Cecal bile acids after Roux-en-Y gastric bypass in diet-induced obese male Wistar rats

Diet-induced obese male Wistar rats underwent Roux-en-Y gastric bypass, which reroutes food past most of the stomach and the upper small intestine. After surgery they were fed a choice of chow and high-fat diet. Their cecal bile acids were compared with those of obese littermates that had no surgery.

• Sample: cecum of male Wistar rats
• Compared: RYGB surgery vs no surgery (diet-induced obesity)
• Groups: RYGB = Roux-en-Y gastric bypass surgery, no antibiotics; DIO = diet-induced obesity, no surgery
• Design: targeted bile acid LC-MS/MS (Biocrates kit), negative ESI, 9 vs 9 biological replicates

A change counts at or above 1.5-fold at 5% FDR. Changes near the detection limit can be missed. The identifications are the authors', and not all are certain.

Of 20 compounds tested, none was higher and 2 lower in “RYGB” than in “DIO”.

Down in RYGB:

| Compound | Fold |
| --- | --- |
| Ursodeoxycholic acid | 11× |
| Deoxycholic acid | 10× |

Ursodeoxycholic and deoxycholic acid are lower after bypass. Both are products of bacterial metabolism, which suggests an altered gut microbiota. The comparison group had no sham operation, and the operated rats vary considerably among themselves.